# API5 (Apoptosis inhibitor 5), Gallus gallus [Q5ZMW3]

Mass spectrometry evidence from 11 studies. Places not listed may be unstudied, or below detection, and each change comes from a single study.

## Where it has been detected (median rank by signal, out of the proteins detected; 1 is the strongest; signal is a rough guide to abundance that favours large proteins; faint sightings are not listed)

bursa of Fabricius (Gallus gallus with Reticuloendotheliosis virus)	no. 310 of 5600 (1 study)
DT40 cells	no. 470 of 5100 (2 studies)
midbrain	no. 560 of 5800 (1 study)
embryonic fibroblasts	no. 390 of 2300 (1 study)
chondrogenic micromass culture	no. 710 of 5900 (1 study)
DF-1 cells (Gallus gallus with Infectious bursal disease virus)	no. 550 of 2900 (1 study)
DF-1 cells	no. 560 of 2800 (1 study)
brain	no. 1000 of 6300 (1 study)
liver	no. 1000 of 5300 (1 study)

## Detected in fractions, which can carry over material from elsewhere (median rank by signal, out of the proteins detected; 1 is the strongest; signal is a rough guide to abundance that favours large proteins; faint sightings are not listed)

DT40 cells, chromatin	no. 430 of 4200 (1 study)

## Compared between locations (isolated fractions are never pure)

migrasomes (collagen) vs cell body, in Gallus gallus embryo cells: 2x lower (n=3)
migrasomes (trypsin) vs cell body, in Gallus gallus embryo cells: 2.1x lower (n=2)

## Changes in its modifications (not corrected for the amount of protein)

S464 phosphorylation (Q5ZMW3): 4 h incubation at 37.8 °C vs diapause, in chicken embryos (blastoderm): 2.4x higher (n=3)